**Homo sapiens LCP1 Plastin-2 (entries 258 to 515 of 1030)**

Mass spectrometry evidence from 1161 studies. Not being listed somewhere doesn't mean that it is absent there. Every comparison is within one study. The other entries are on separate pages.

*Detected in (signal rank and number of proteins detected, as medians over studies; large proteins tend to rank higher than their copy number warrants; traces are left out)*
pancreatic tumor epithelium	rank 250 of 3200 (1 study)
amniotic fluid cells	rank 190 of 1800 (3 studies, 140 to 1500)
Caco-2 cells	rank 320 of 4900 (6 studies, 86 to 2100)
feces (microbial community with Homo sapiens)	rank 180 of 1600 (1 study)
carotid artery	rank 160 of 1200 (2 studies, 140 to 180)
meningioma	rank 190 of 1600 (2 studies, 130 to 250)
pancreatic stroma	rank 210 of 2000 (1 study)
HCA2 fibroblasts	rank 210 of 2000 (1 study)
induced hepatocytes	rank 370 of 5900 (1 study)
ocular surface	rank 190 of 1600 (1 study)
prostate	rank 250 of 2500 (5 studies, 120 to 320)
MDA-MB-231-LM2 cells	rank 370 of 5600 (1 study)
cervix	rank 110 of 460 (1 study)
Flp-In 293 cells	rank 440 of 7700 (1 study)
breast	rank 240 of 2300 (6 studies, 90 to 340)
Expi293F cells	rank 300 of 3400 (1 study)
follicular fluid	rank 170 of 980 (1 study)
pancreatic ductal adenocarcinoma cells	rank 200 of 1400 (1 study)
HEK293 Flp-In cells	rank 500 of 8400 (1 study)
dermis	rank 260 of 2300 (3 studies, 30 to 270)
MKN cells	rank 260 of 2200 (1 study)
hepatic stellate cells	rank 450 of 6400 (1 study)
MCF10A cells	rank 440 of 6000 (6 studies, 51 to 2900)
3D intestinal model	rank 180 of 1100 (1 study)
stratum corneum	rank 340 of 3500 (1 study)
Caco-2 cells (Homo sapiens with Severe acute respiratory syndrome coronavirus 2)	rank 410 of 5100 (4 studies, 150 to 1200)
SCC-25 cells	rank 330 of 3300 (1 study)
colon	rank 390 of 4300 (9 studies, middle half 200 to 410)
podocytes	rank 300 of 2700 (2 studies, 280 to 330)
HCC1937 cells	rank 390 of 4100 (1 study)
aortic valve	rank 380 of 3800 (1 study)
visceral adipose tissue	rank 290 of 2300 (3 studies, 240 to 440)
cardiac microtissue	rank 360 of 3300 (1 study)
trigeminal ganglion	rank 300 of 2300 (1 study)
MDA-MB-435 cells	rank 280 of 2000 (1 study)
small airway	rank 330 of 2600 (1 study)
mammary gland	rank 200 of 950 (1 study)
gingiva	rank 240 of 1400 (1 study)
HBLAK cells	rank 320 of 2400 (1 study)
infrarenal aorta	rank 320 of 2300 (1 study)
HT-29 cells	rank 630 of 9100 (3 studies, 590 to 1900)
PC-3 cells	rank 480 of 5200 (9 studies, middle half 180 to 880)
Huh7 xenograft tumor (Homo sapiens with Mus musculus)	rank 440 of 4400 (1 study)
synovial fluid	rank 120 of 310 (3 studies, 96 to 180)
adipose-derived stem cells	rank 380 of 3100 (1 study)
rectal cancer	rank 440 of 4000 (1 study)
dental plaque (microbial community with Homo sapiens)	rank 350 of 2500 (1 study)
kidney stone	rank 140 of 400 (1 study)
OPM-2 cells	rank 630 of 8100 (1 study)
cultured breast cell line	rank 580 of 6900 (1 study)
liver	rank 480 of 4700 (20 studies, middle half 310 to 610)
pancreatic cancer cell lines	rank 420 of 3500 (1 study)
chorionic villi	rank 240 of 1100 (2 studies, 230 to 250)
cancer cell lines	rank 580 of 6600 (1 study)
inner annulus fibrosus	rank 220 of 970 (1 study)
2102Ep cells	rank 410 of 3200 (1 study)
HEK293 cells	rank 530 of 5300 (30 studies, middle half 380 to 890)
iPSC-derived neural stem cells (Homo sapiens with Dengue virus)	rank 280 of 1500 (1 study)
anus	rank 380 of 2600 (1 study)
bone marrow mesenchymal progenitor cells	rank 440 of 3500 (1 study)
SW480 and SW620 cells	rank 450 of 3700 (1 study)
olfactory mucosa	rank 430 of 3300 (1 study)
placenta	rank 300 of 1600 (3 studies, 120 to 460)
ovarian carcinoma	rank 500 of 4400 (1 study)
maternal-fetal contact region	rank 260 of 1200 (1 study)
Huh1 cells	rank 580 of 5900 (2 studies, 580 to 590)
3D intestinal model (Homo sapiens with Entamoeba histolytica)	rank 270 of 1200 (1 study)
embryo	rank 270 of 1200 (1 study)
exhaled breath condensate	rank 130 of 270 (1 study)
placenta barrier model	rank 670 of 7000 (1 study)
liver microtissues	rank 290 of 1300 (1 study)
3D bone model	rank 460 of 3300 (1 study)
red blood cells	rank 200 of 620 (6 studies, 160 to 290)
pancreatic β-like cell spheroids	rank 400 of 2400 (1 study)
low-grade serous ovarian cancer cells	rank 480 of 3400 (1 study)
Calu-3 cells	rank 720 of 7400 (2 studies, 250 to 1200)
SK-MEL-2 cells	rank 680 of 6600 (1 study)
ileal surface epithelium	rank 280 of 1100 (1 study)
bile duct	rank 450 of 2800 (2 studies, 300 to 600)
arterial media	rank 220 of 670 (1 study)
subcutaneous adipose tissue	rank 480 of 3100 (4 studies, 210 to 1600)
duodenum	rank 320 of 1300 (2 studies, 260 to 370)
breast cell lines	rank 420 of 2300 (1 study)
esophagus	rank 520 of 3400 (5 studies, 170 to 770)
epidermis	rank 440 of 2400 (2 studies, 260 to 630)
MCF7-TR cells	rank 510 of 3100 (1 study)
sural nerve	rank 280 of 920 (1 study)
LM2 cells	rank 800 of 7400 (1 study)
Kasumi-1 cells	rank 670 of 5000 (2 studies, 340 to 990)
sweat	rank 290 of 920 (2 studies, 280 to 290)
iPSC-derived neural stem cells	rank 370 of 1500 (1 study)
HFFF2 cells	rank 780 of 6700 (1 study)
Calu-3 cells (Homo sapiens with Severe acute respiratory syndrome coronavirus 2)	rank 820 of 7400 (4 studies, 240 to 1500)
vitreous humor	rank 240 of 600 (2 studies, 220 to 250)
SCaBER cells	rank 710 of 5400 (1 study)
bile	rank 440 of 2000 (2 studies, 360 to 520)
PC-3 and PC-3M cells	rank 500 of 2600 (1 study)
thyroid	rank 430 of 1900 (3 studies, 150 to 540)
HSC-6 cells	rank 560 of 3200 (1 study)
HEK293T cells (Homo sapiens with Severe acute respiratory syndrome coronavirus 2)	rank 730 of 5200 (1 study)
adrenal gland	rank 800 of 6300 (3 studies, 180 to 970)
SW480 cells	rank 920 of 8200 (4 studies, 98 to 5200)
glioblastoma tumor	rank 570 of 3100 (1 study)
urine	rank 460 of 2000 (7 studies, 290 to 1400)
Merkel cell carcinoma xenograft tumor (Homo sapiens with Mus musculus)	rank 1100 of 11000 (1 study)
endometrium	rank 660 of 4000 (1 study)
786-O cells	rank 460 of 1900 (2 studies, 230 to 680)
blood	rank 320 of 950 (3 studies, 120 to 980)
meninges	rank 560 of 2800 (2 studies, 480 to 640)
low-grade serous ovarian carcinoma cell lines	rank 800 of 5500 (1 study)
Purkinje cells	rank 630 of 3400 (1 study)
pancreas	rank 750 of 4500 (5 studies, 710 to 1700)
pancreatic neuroendocrine neoplasm	rank 930 of 7000 (1 study)
uterosacral ligament	rank 330 of 870 (1 study)
intervertebral disc (Homo sapiens with Mycobacterium tuberculosis)	rank 420 of 1400 (1 study)
glomeruli	rank 700 of 3800 (2 studies, 420 to 980)
temporal cortex	rank 830 of 5300 (1 study)
blood serum	rank 240 of 440 (15 studies, middle half 210 to 270)
intestine	rank 560 of 2400 (2 studies, 490 to 630)
blood plasma	rank 230 of 390 (34 studies, middle half 200 to 260)
thoracic aorta	rank 960 of 6800 (1 study)
pancreatic duct-like organoids	rank 850 of 5200 (2 studies, 700 to 1000)
paraganglioma	rank 700 of 3500 (1 study)
exocrine pancreas	rank 930 of 5800 (2 studies, 370 to 1500)
iPSC-derived neural stem cells (Homo sapiens with Zika virus)	rank 480 of 1500 (1 study)
appendix	rank 560 of 2000 (1 study)
femoral artery	rank 760 of 3600 (1 study)
LNCaP cells	rank 970 of 6000 (7 studies, 880 to 1300)
SiHa cells	rank 480 of 1400 (1 study)
aqueous humor	rank 390 of 940 (4 studies, 280 to 520)
HEL cells	rank 940 of 5500 (1 study)
cerebrospinal fluid	rank 410 of 1000 (17 studies, middle half 250 to 490)
SK-N-BE(2) cells	rank 1100 of 6800 (2 studies, 320 to 1800)
melanoma tumor	rank 680 of 2700 (1 study)
placental villi (Homo sapiens with Zika virus)	rank 740 of 3200 (1 study)
kidney tubulointerstitium	rank 1100 of 6800 (1 study)
medulla oblongata	rank 710 of 2900 (1 study)
left atrial appendage	rank 620 of 2200 (1 study)
epidermal keratinocytes	rank 680 of 2600 (2 studies, 650 to 710)
choroid plexus organoids	rank 1100 of 6300 (1 study)
reticulocytes	rank 460 of 1200 (1 study)
keratinocytes	rank 850 of 4000 (3 studies, 100 to 2400)
craniopharyngioma	rank 820 of 3600 (1 study)
epiretinal membrane	rank 460 of 1200 (1 study)
myocardium	rank 740 of 2800 (1 study)
MFM223 and MDA-MB-231 cells	rank 1200 of 6900 (1 study)
platelets	rank 820 of 3500 (5 studies, 770 to 1200)
tear fluid	rank 720 of 2700 (6 studies, 360 to 2200)
testis	rank 880 of 3900 (2 studies, 620 to 1100)
placental villi	rank 800 of 3200 (1 study)
glioblastoma cells	rank 820 of 3200 (5 studies, 270 to 1200)
colorectal cancer organoids	rank 1200 of 6400 (1 study)
esophageal epithelium	rank 730 of 2500 (1 study)
jejunal enteroids	rank 1200 of 6700 (1 study)
lung airway cells	rank 570 of 1500 (1 study)
mammary epithelial and breast cancer cell lines	rank 970 of 4300 (1 study)
primary hepatocytes	rank 1100 of 5400 (2 studies, 660 to 1500)
bone marrow plasma cells	rank 1000 of 4900 (2 studies, 160 to 1900)
medulloblastoma	rank 1300 of 7700 (2 studies, 840 to 1800)
MDA-MB-415 cells	rank 960 of 4000 (1 study)
SK-BR-3 cells	rank 1100 of 5700 (2 studies, 1000 to 1300)
Hs 766T cells	rank 700 of 2100 (1 study)
RPTEC/TERT1 cells	rank 890 of 3300 (2 studies)
A2780 cells	rank 1300 of 7300 (1 study)
VCaP cells	rank 1200 of 6300 (2 studies, 930 to 1500)
teratoma	rank 920 of 3400 (1 study)
liver sinusoidal endothelial cells	rank 1300 of 6800 (1 study)
mesenchymal stem cells	rank 1400 of 7500 (1 study)
left ventricle	rank 1100 of 5000 (3 studies, 910 to 1700)
urothelial cells	rank 1400 of 7500 (1 study)
tear fluid and conjunctival cells	rank 540 of 1100 (1 study)
bone marrow reticulocytes	rank 690 of 1700 (1 study)
CFPAC-1 cells	rank 750 of 2100 (1 study)
brainstem	rank 1000 of 4000 (1 study)
outer annulus fibrosus	rank 650 of 1500 (1 study)
SK-MEL-28 cells	rank 1400 of 7000 (2 studies, 1100 to 1800)
NP/inner annulus fibrosus	rank 550 of 990 (1 study)
heart left ventricle	rank 1100 of 4000 (4 studies, 690 to 1600)
MDA-MB-231 cells	rank 1200 of 4900 (21 studies, middle half 590 to 2000)
kidney	rank 980 of 3000 (9 studies, middle half 720 to 1000)
LX-2 cells	rank 1600 of 7300 (2 studies, 1300 to 1800)
olfactory bulb	rank 1000 of 3000 (2 studies, 720 to 1300)
Capan-2 cells	rank 880 of 2200 (1 study)
B-ALL cells	rank 790 of 1800 (1 study)
seminal vesicle	rank 800 of 1800 (1 study)
breast lobules	rank 560 of 900 (1 study)
Hs 578T cells	rank 1400 of 5600 (2 studies)
SUIT-2 cells	rank 860 of 2100 (1 study)
MKN45 cells	rank 930 of 2400 (1 study)
granulosa cells	rank 1200 of 4000 (4 studies, 790 to 2400)
kidney tubular epithelial cells	rank 1800 of 9200 (1 study)
T-REx-293 cells	rank 1600 of 7100 (2 studies, 370 to 2800)
pancreatic stellate cells	rank 1200 of 4200 (1 study)
MCF-7 cells	rank 1200 of 3800 (22 studies, middle half 770 to 1800)
glomerulus	rank 960 of 2500 (2 studies, 530 to 1400)
enteroids	rank 1500 of 6300 (1 study)
intestinal epithelial cell monolayers	rank 1400 of 5500 (1 study)
DLD-1 cells	rank 1800 of 8900 (3 studies, 270 to 4100)
skeletal muscle	rank 990 of 2500 (6 studies, 510 to 2400)
left atrium	rank 1400 of 5300 (1 study)
kidney cortex	rank 1100 of 3100 (3 studies, 120 to 1500)
HLE-B3 cells	rank 1300 of 4600 (1 study)
transplanted colon organoids	rank 1400 of 4700 (1 study)
medulloblastoma tumor	rank 1800 of 8300 (1 study)
middle temporal gyrus	rank 1100 of 3200 (1 study)
iPSC-derived myoblasts	rank 1500 of 5700 (1 study)
sensorimotor cortex	rank 1100 of 3200 (1 study)
endometrial organoids	rank 660 of 1100 (1 study)
right atrium	rank 1500 of 5200 (2 studies, 1400 to 1500)
SQ20B cells	rank 1200 of 3200 (1 study)
BT-474 cells	rank 1800 of 8000 (2 studies, 1200 to 2500)
HFFF2 cells (Homo sapiens with Human betaherpesvirus 5)	rank 1700 of 6800 (1 study)
colon goblet cells	rank 1700 of 6800 (1 study)
U-87 MG cells	rank 1800 of 7400 (3 studies, 1500 to 2600)
HPAF-II cells	rank 910 of 1900 (1 study)
right ventricle myocardium	rank 1100 of 2600 (1 study)
N/TERT keratinocytes	rank 1500 of 4700 (1 study)
liver spheroids	rank 1700 of 5900 (1 study)
Huh7 cells	rank 1900 of 7600 (7 studies, 1100 to 5300)
lentoid bodies	rank 2100 of 8700 (1 study)
brain	rank 1500 of 4500 (4 studies, 970 to 2200)
intervertebral disc	rank 840 of 1400 (1 study)
Flp-In T-REx 293 cells	rank 2100 of 8300 (1 study)
white matter	rank 1300 of 3100 (4 studies, 150 to 1700)
RT-112 cells	rank 1200 of 2600 (1 study)
urothelial cells (Homo sapiens with BK polyomavirus)	rank 2000 of 7500 (1 study)
high-grade glioma	rank 1400 of 3500 (2 studies, 1300 to 1400)
blood platelets	rank 1500 of 4100 (1 study)
H441 cells	rank 2100 of 7700 (2 studies, 1700 to 2600)
anterior lens capsule	rank 1800 of 5500 (1 study)
occipital artery	rank 1600 of 4200 (1 study)
iris	rank 1300 of 2800 (1 study)
dorsolateral prefrontal cortex	rank 1300 of 2800 (1 study)
left ventricle myocardium	rank 1300 of 2700 (1 study)
heart	rank 1700 of 4300 (2 studies, 920 to 2500)
temporal artery	rank 1700 of 4200 (1 study)
substantia nigra	rank 1800 of 5000 (2 studies, 1400 to 2200)
NCI-H929 cells	rank 2400 of 8500 (1 study)
right atrial appendage	rank 1700 of 3900 (1 study)
hCMEC/D3 cells	rank 1500 of 3200 (1 study)
hepatocytes	rank 1900 of 4800 (4 studies, 1300 to 3400)
pancreatic ductal adenocarcinoma xenograft (Homo sapiens with Mus musculus)	rank 1500 of 2800 (1 study)
GAMG cells	rank 2300 of 7000 (2 studies, 680 to 4000)
cerebellum	rank 1700 of 3700 (5 studies, 790 to 2300)
kidney tubules	rank 2000 of 5000 (1 study)
mammary xenograft tumor (Homo sapiens with Mus musculus)	rank 2600 of 8100 (1 study)
type 1 skeletal muscle fibers	rank 1300 of 1900 (1 study)
prefrontal cortex	rank 2100 of 5100 (2 studies, 960 to 3200)
SW1990 cells	rank 2400 of 7000 (1 study)
cerebral cortex	rank 2200 of 5600 (3 studies, 2100 to 2400)
TT cells	rank 2600 of 8100 (1 study)
OKF6/TERT1 cells	rank 1900 of 4100 (1 study)
CA1 region of hippocampus	rank 2100 of 5300 (1 study)
LS174T cells	rank 1700 of 3500 (1 study)
OVCAR-3 cells	rank 2800 of 8700 (2 studies, 1100 to 4400)
soleus muscle	rank 2000 of 4700 (2 studies, 1700 to 2400)
HPAC cells	rank 1300 of 2000 (1 study)
hepatocyte spheroids	rank 1700 of 3100 (2 studies, 1500 to 1900)